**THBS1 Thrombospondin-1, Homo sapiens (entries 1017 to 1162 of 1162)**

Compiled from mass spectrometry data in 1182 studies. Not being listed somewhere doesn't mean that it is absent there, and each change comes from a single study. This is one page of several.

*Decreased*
10-week cortical organoids differentiated from human induced pluripotent stem cells vs human induced pluripotent stem cells (UCLiOO017-A-1 line) | cortical organoids (BrainPhys medium) vs undifferentiated iPSCs | 4.8x (n=3)
cultured human cells (FamC set) | Torin plus ATR inhibitor vs Torin alone | 1.6x (n=4)
secreted proteins in conditioned medium of cultured human cells | STM METTL3 inhibitor vs DMSO | 3.1x (n=4)
extracellular matrix purified from cultured human dermal fibroblasts with inducible shRNA, treated with sorbitol | doxycycline-induced anti-PRSS35 shRNA vs anti-PRSS35 shRNA without doxycycline (DMSO) | 1.5x (n=3)
secreted proteins in serum-free culture supernatant of primary human dermal fibroblasts | P2 + P5 peptides vs untreated | 4.1x (n=3)
cultured human dermal microvascular endothelial cells from foreskin | 100 µM vemurafenib vs DMSO control (1 h) | 1.5x (n=3)
human neocortex-derived neuroepithelial stem cell cultures | 60 days of differentiation vs undifferentiated stem cells | 23x (n=3)
human neocortex-derived neuroepithelial stem cell cultures | 90 days of differentiation vs undifferentiated stem cells | 25x (n=3)
human neocortex-derived neuroepithelial stem cell cultures | 120 days of differentiation vs undifferentiated stem cells | 4.7x (n=2)
adipocytes differentiated in culture from stromal vascular fraction cells of human subcutaneous adipose tissue | rosiglitazone vs solvent control | 3.1x (n=7)
conditioned medium of human DiFi colorectal cancer cells | 3D bioreactor vs 2D plate culture, exomeres | 2.7x (n=3)
secretome of human fallopian tube secretory epithelial cells expanded in culture from tubal tissue | 5 µM clomiphene citrate (24 h) vs untreated | 1.7x (n=3)
human fibroblast cells | Sendai virus (8 h) vs uninfected | 1.4x (n=2)
cytoplasmic fraction of primary human foreskin fibroblasts | HSV-1 RF (3 h) vs mock | 2.1x (n=3)
nuclear fraction of primary human foreskin fibroblasts | HSV-1 RF (3 h) vs mock | 3.1x (n=3)
human gingival fibroblasts cultured in vitro | HSV-1 infection 36 h vs 0 h | 1.7x (n=3)
patient-derived GNS166 glioma stem cells cultured as adherent neural stem cell cultures | 5 µM FRB56 vs untreated | 1.5x (n=4)
human HFF-1 foreskin fibroblasts | HCMV infection (48 h) vs mock, in wild-type cells | 2.7x (n=4)
human HFF-1 foreskin fibroblasts | HCMV infection (72 h) vs mock, in wild-type cells | 3.1x (n=4)
human HFF-1 foreskin fibroblasts | HCMV infection (48 h) vs mock, in ZAP knockout cells | 3x (n=4)
human HFF-1 foreskin fibroblasts | HCMV infection (72 h) vs mock, in ZAP knockout cells | 4x (n=4)
human HFF-1 foreskin fibroblast cells | monkeypox virus infection (12 h) vs mock infection (12 h) | 2x (n=5)
human HFF-1 foreskin fibroblast cells | monkeypox virus infection (24 h) vs mock infection (24 h) | 4.3x (n=5)
human HFFF-TERT fibroblasts | vaccinia virus 6 h vs 18 h mock | 1.3x (n=3)
human HFFF-TERT fibroblasts | vaccinia virus 8 h vs 18 h mock | 1.5x (n=3)
human HFFF-TERT fibroblasts | vaccinia virus 12 h vs 18 h mock | 1.6x (n=3)
human HFFF-TERT fibroblasts | vaccinia virus 18 h vs 18 h mock | 1.6x (n=3)
human HFFF-TERT fibroblasts | vaccinia virus vs mock, both with AraC for 6 h | 1.5x (n=3)
human HFFF-TERT fibroblasts, cell-surface glycoprotein enrichment | vaccinia virus infection (18 h) vs mock | 2.8x (n=2)
human HFFF-TERT telomerase-immortalised foreskin fibroblasts | MVA infection (4 h) vs mock-infected | 2.1x (n=2)
human HFFF-TERT telomerase-immortalised foreskin fibroblasts | MVA infection (8 h) vs mock-infected | 2.7x (n=2)
human HFFF-TERT telomerase-immortalised foreskin fibroblasts | MVA infection (12 h) vs mock-infected | 2.9x (n=2)
human HFFF-TERT telomerase-immortalised foreskin fibroblasts | MVA infection (18 h) vs mock-infected | 2.5x (n=2)
human HFFF-TERT telomerase-immortalised foreskin fibroblasts | MVA infection with cytosine arabinoside (18 h) vs mock-infected | 2.6x (n=2)
immortalized human gingival keratinocyte HGEK-16 cells | HK83 Δtle5 Δglh vs wild-type HK83, both with A. actinomycetemcomitans JP2 | 2x (n=6)
human HT-1080 fibrosarcoma cells | miR-940 overexpression vs control pre-miR transfection | 2.8x (n=4)
ionizing radiation-induced senescent human hTERT RPE-1 cells | PRDX6 siRNA vs non-targeting siRNA, in senescent cells | 2.9x (n=8)
secretome (conditioned medium) of human Huh-7 cells | 5 uM alpha-amanitin (24 h) vs DMSO control | 2.5x (n=2)
proliferative early-passage human IMR90 lung fibroblasts | Inflachromene (5 days) vs untreated | 1.9x (n=3)
human IMR90 lung fibroblasts | 8 uM Bortezomib (4 h) vs untreated, senescent cells | 1.5x (n=4)
H9 human embryonic stem cells differentiating into induced neurons by NGN2 induction | day 1 vs day 0 of neuronal differentiation | 1.9x (n=2)
H9 human embryonic stem cells differentiating into induced neurons by NGN2 induction | day 2 vs day 0 of neuronal differentiation | 3.8x (n=2)
H9 human embryonic stem cells differentiating into induced neurons by NGN2 induction | day 4 vs day 0 of neuronal differentiation | 4.5x (n=2)
H9 human embryonic stem cells differentiating into induced neurons by NGN2 induction | day 6 vs day 0 of neuronal differentiation | 6.7x (n=2); this study has 3 more such comparisons
human induced pluripotent stem cells 201B7 vs human dermal fibroblasts HDF1388 in culture | iPSC 201B7 vs parental dermal fibroblasts | 46x (n=3)
human induced pluripotent stem cells differentiated into keratinocytes in culture | passage 0 vs day 17 of differentiation | 1.6x (n=5)
human KOLF2.1J iPSCs differentiated into neurons in culture | day 3 of neuronal differentiation vs undifferentiated iPSCs | 1.7x (n=5)
human KOLF2.1J iPSCs differentiated into neurons in culture | day 14 of neuronal differentiation vs undifferentiated iPSCs | quantified only in day 0 (n=5)
human JMSU1 bladder cancer cells | erdafitinib-resistant vs parental | 2.4x (n=3)
chronically BRAF-inhibitor adapted human K029A melanoma cells | pitavastatin (24 h) vs DMSO, in LacZ-expressing cells | 1.5x (n=3)
human KGN granulosa tumor cells | 50 µM forskolin (24 h) vs ethanol solvent control | 4.2x (n=3)
immortalized human KM155C25 skeletal muscle satellite cells | differentiation day 1 (24 h) vs proliferating myoblasts (day -1) | 1.4x (n=3)
immortalized human KM155C25 skeletal muscle satellite cells | differentiation day 2 (48 h) vs proliferating myoblasts (day -1) | 1.8x (n=3)
immortalized human KM155C25 skeletal muscle satellite cells | differentiation day 3 (72 h) vs proliferating myoblasts (day -1) | 1.7x (n=3)
immortalized human KM155C25 skeletal muscle satellite cells | differentiation day 4 (96 h) vs proliferating myoblasts (day -1) | 1.8x (n=3)
fresh-frozen tumour tissue from patients with liver or bile duct cancers | hepatocellular carcinoma vs intrahepatic cholangiocarcinoma on normal liver | 6.7x (n=6)
human LNCaP prostate cancer cells vs human RWPE-1 benign prostate epithelial cells | LNCaP prostate cancer cells vs benign RWPE-1 cells, both in MEM | 5x (n=3)
human LX2 hepatic stellate cells | A-83-01 vs no inhibitor, both with TGFb | 2.7x (n=3)
soluble nuclear fraction of human MB135 myoblasts with inducible PABPN1 Ala16 | doxycycline-induced expanded PABPN1 (Ala16) vs vehicle | 1.6x (n=3)
human MCF7 breast cancer cells | STARD7 shRNA knockdown vs control shRNA | 2.7x (n=3)
human MDA-MB-231 breast cancer cells | CD44 siRNA knockdown vs control | 2x (n=3)
serum-free culture medium of human MDA-MB-231 breast cancer cells | palbociclib (7 days) vs DMSO | 1.7x (n=3)
human MDA-MB-231 triple-negative breast cancer cells | TR-57 (150 nM, 48 h) vs DMSO vehicle | 1.6x (n=11)
human MDA-MB-231 breast cancer cells | WEHI-092 (10 µM, 24 h) vs DMSO | 1.7x (n=4)
human MDA-MB-231 triple-negative breast cancer cells | radioresistant vs parental (radiosensitive) | 4.5x (n=3)
immortalized human skeletal muscle cells (7304.1 line) in differentiation medium vs immortalized human skeletal muscle cells (7304.1 line) in proliferation medium | differentiation medium vs proliferation medium | 2.1x (n=3)
primary human myotubes differentiated in culture from skeletal muscle myoblasts in serum-free medium | IGF1 supplementation vs none, day 5 of differentiation | 1.6x (n=4)
neutrophil extracellular traps released by human blood neutrophils | PAR2 agonist AC 264613 (100 µM, 3 h) vs untreated | 2.9x (n=3)
conditioned medium of human pancreatic stellate cells | PDGFB vs DMSO | 2.8x (n=3)
conditioned medium of human pancreatic stellate cells | SHP099 vs DMSO | 1.7x (n=3)
human PaTu-8902 pancreatic cancer cells | 500 nM brequinar (24 h) vs DMSO | 1.5x (n=3)
human PaTu-8902 pancreatic cancer cells | 5 uM brequinar (24 h) vs DMSO | 2x (n=3)
bioprinted 3D vascularized placenta barrier tissue models made from primary human trophoblasts and stroma cells | late-stage vs early-stage model | 1.8x (n=3)
primary human hepatocytes in culture | diclofenac (6 h) vs untreated | 2.4x (n=3)
human RPE1 cells arrested in G1 with palbociclib | enlarged cells vs contact-inhibited cells, both in palbociclib for 6 days | 1.7x (n=3)
human SH-SY5Y neuroblastoma cells | differentiated vs undifferentiated, wild type | quantified only in Undiff WT (n=3)
human SH-SY5Y neuroblastoma cells | retinoic acid in 10% FBS for 6 days vs undifferentiated | 2.1x (n=3)
human SH-SY5Y neuroblastoma cells | retinoic acid then retinoic acid plus TPA in 10% FBS for 6 days vs undifferentiated | 5.2x (n=3)
human SH-SY5Y neuroblastoma cells | retinoic acid in 3% FBS for 6 days vs undifferentiated | 3.9x (n=3)
human SH-SY5Y neuroblastoma cells | differentiation for 10 days vs undifferentiated, wild type | 1.9x (n=3)
human pluripotent stem cells differentiating into cerebral organoids | 4 days vs 0 min of differentiation | 1.4x (n=4)
human SUM159 breast cancer cells | MZ1-resistant vs parental | 2x (n=4)
human T-5H-FC#1 myxoid liposarcoma model cells transduced with lentiviral shRNA, grown as adherent monolayer cultures | GPX1 shRNA knockdown vs non-targeting control shRNA | 3x (n=3)
culture supernatant of human THP-1 cells | TNF plus cycloheximide (24 h) vs before treatment | 3.1x (n=4)
human U251 glioblastoma cells | 10 µM L41 (72 h) vs untreated | 1.7x (n=3)
human U251 glioblastoma cells carrying doxycycline-inducible shRNA | DYRK1A shRNA vs scramble control, both with doxycycline for 72 h | 1.6x (n=3)
human U-2 OS osteosarcoma cells | CPSF6 knockdown vs non-silencing control, both at 37 °C | 1.6x (n=4)
human U2OS cells | EL133 vs Bardoxolone | 1.6x (n=4)
primary human umbilical vein endothelial cells (HUVEC) | 1 mM glyoxal (48 h) vs untreated | 2x (n=4)
primary human umbilical vein endothelial cells (HUVEC) cultured in vitro | 1 mM glyoxal (48 h) vs untreated | 2.9x (n=4)
human umbilical vein endothelial cells (HUVEC) cultured under flow or static conditions | laminar shear stress vs static | 7x (n=4)
human umbilical vein endothelial cells (HUVEC) cultured under flow or static conditions | laminar vs oscillatory shear stress | 12x (n=4)
urine of adult people | CKD stage 3 vs healthy controls | 2.4x (n=6)
urine of adult people | CKD stage 5 vs healthy controls | 3.3x (n=6)
human VCaP prostate cancer cells | apalutamide vs vehicle control | 2.2x (n=2)

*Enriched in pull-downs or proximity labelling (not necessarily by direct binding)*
streptavidin pull-downs from human 16HBE bronchial epithelial cells | CAR-BirA BioID vs control construct | 9.6x (n=4)
anti-HA pull-downs from human A549 cells constitutively expressing HA-tagged proteins | HA-calnexin pull-down vs HA tag alone, mock-infected | quantified only in CNX mock (n=4)
human cerebrospinal fluid peptides in the flow-through of mixed-mode anion exchange glycopeptide enrichment | nanoparticle set A enrichment vs no nanoparticles | 6.6x (n=2)
anti-FLAG pull-downs from human CHLA-266 atypical teratoid rhabdoid tumor cells | 3xFLAG-AMBRA1 pull-down vs 3xFLAG alone, both with pevonedistat | quantified only in CHLA266 AMBRA1 inhibitor (n=5)
avidin pull-downs from cultured human epithelial cells surface-labelled on ice | furan-biotin BF with NBS oxidation vs DMSO only | quantified only in BF + NBS (n=3)
avidin pull-downs from cultured human epithelial cells surface-labelled on ice | furan-biotin BF6 with NBS oxidation vs DMSO only | quantified only in BF6 + NBS (n=3)
anti-FLAG pull-downs from human umbilical vein endothelial cells (HUVECs) transduced with adenovirus | FLAG-TAZ S89A pull-down vs GFP control pull-down | 2.6x (n=3)
anti-FLAG pull-downs from human umbilical vein endothelial cells (HUVECs) transduced with adenovirus | FLAG-YAP S127A pull-down vs GFP control pull-down | 2.7x (n=3)
streptavidin pull-downs of biotinylated proteins from human MRC-5/hTERT lung fibroblasts expressing TurboID fusions | IFNAR1-TurboID vs Lyn11-GFP-TurboID, both with IFN-α2 for 20 min | 48x (n=3)
streptavidin pull-downs of biotinylated proteins from human MRC-5/hTERT lung fibroblasts expressing TurboID fusions | IFNAR2-TurboID vs Lyn11-GFP-TurboID, both with IFN-α2 for 20 min | 9.2x (n=3)
streptavidin pull-downs of glycan-crosslinked ligand-receptor complexes from human pancreatic stellate cells (PSC line) | PLAU pull-down vs BSA control | 6.1x (n=3)
anti-FLAG pull-downs from human RCC4 cells | Flag-VHL pull-down vs control pull-down | 2.4x (n=3)
anti-HA pull-downs of the chromatin fraction from human U2OS SPT6-AID cells | HA-RPB3 pull-down vs untagged control pull-down | 2.3x (n=3)

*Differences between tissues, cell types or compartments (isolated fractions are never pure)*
Homo sapiens A549 cells | late vs early endosomes, infected without amphotericin B | 1.9x lower (n=3)
guanidine-HCl extracts of thoracic aortic aneurysm tissue from patients | heparin cation exchange peak vs protein extract | 6.2x higher (n=4)
Homo sapiens blood plasma | extracellular vesicles vs neat plasma | 3.9x higher (n=2, technical repeats)
Homo sapiens | cancer-associated fibroblasts vs cancer cell lines | 10x higher (n=3)
Homo sapiens cardiac progenitor cells extracellular vesicles | P1 subpopulation vs unfractionated bulk sEVs | 7.7x lower (n=4)
Homo sapiens cardiac progenitor cells extracellular vesicles | P2 subpopulation vs unfractionated bulk sEVs | 3x lower (n=4)
small extracellular vesicles from human cardiac progenitor cell cultures, SEC-separated | P1 vs P2 subpopulation | 2.3x lower (n=4)
cortical brain tissue of healthy adult humans | isolated cerebral vessels vs bulk cortical tissue | 12x higher (n=4)
conditioned medium of human DiFi colorectal cancer cells | exomeres vs extracellular vesicle pellet, 2D culture | 2.8x higher (n=3)
conditioned medium of human DiFi colorectal cancer cells | exomeres vs extracellular vesicle pellet, 3D culture | 3.3x higher (n=3)
conditioned medium of human DiFi colorectal cancer cells grown in a 3D hollow-fiber bioreactor | non-vesicular fraction vs small EVs | quantified only in Non-vesicular (n=4)
Homo sapiens | embryonic stem cells vs foreskin fibroblasts | quantified only in Fibroblasts (n=3)
Homo sapiens | fibroblasts vs embryonic stem cells | 6.1x higher (n=3)
laser-capture microdissected formalin-fixed lung tissue from humans | fibroblastic foci vs IPF alveoli | 3.2x higher (n=12)
Homo sapiens | fibroblasts vs iPSCs | 18x higher (n=3)
Homo sapiens | foreskin fibroblasts vs H9 embryonic stem cells | 5.5x higher (n=3)
Homo sapiens | foreskin fibroblasts vs HS980 embryonic stem cells | 6.6x higher (n=3)
Homo sapiens plasma membrane | HBMEC/ciB vs hCMEC/D3 plasma membrane | 5.4x higher (n=3)
Homo sapiens | immortalized HCMEC/D3 cells vs primary HBMVEC | 11x lower (n=3)
Homo sapiens | HepG2 cells vs PH5CH hepatocytes | 7.9x lower (n=3)
Homo sapiens | HLE cells vs PH5CH hepatocytes | 12x lower (n=3)
Homo sapiens | HUVECs vs iPSCs | 29x higher (n=3)
Homo sapiens | KURAMOCHI vs NIHOVCAR3 cells | 2x lower (n=6)
Homo sapiens | KURAMOCHI vs CAOV3 cells | 2.3x lower (n=6)
Homo sapiens extracellular vesicles | MDA-MB-231 exosomes vs MCF7 exosomes | 8.9x higher (n=4)
extracellular vesicles from human MDA-MB-231 breast cancer cells | MoVes vs small EVs | 11x lower (n=3)
Homo sapiens | stroma vs tumor epithelium | 45x higher (n=15)
Homo sapiens | PC3 vs 22RV1 cells, both vehicle controls in full medium | 1.9x lower (n=2)
Homo sapiens | RKO cells vs iPSCs | 1.8x lower (n=3)
Homo sapiens | SCC-25 cells vs HSC-6 cells | 9.4x higher (n=3)
Homo sapiens | skull vs pelvis | 2x higher (n=15)
Homo sapiens | subacromial bursa vs supraspinatus tendon | 2.6x lower (n=7)
Homo sapiens | fibroblast-like synoviocytes vs mesenchymal stromal cells | 5.4x lower (n=5)
Homo sapiens | synovial fluid vs blood plasma | 13x lower (n=9)
Homo sapiens trophectoderm stem cells | extracellular vesicles vs whole cell lysate | 17x higher (n=6)

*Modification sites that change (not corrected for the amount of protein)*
Y1058 phosphotyrosine (P07996): washed blood platelets from healthy adult volunteers | CRP-XL (10 µg/ml, 5 min) vs resting | 1.7x lower (n=5)
Y1139 phosphotyrosine (P07996): washed blood platelets from healthy adult volunteers | CRP-XL (10 µg/ml, 5 min) vs resting | 1.8x lower (n=5)
Y817 phosphotyrosine (P07996): washed blood platelets from healthy adult volunteers | CRP-XL (10 µg/ml, 5 min) vs resting | 5.1x lower (n=5)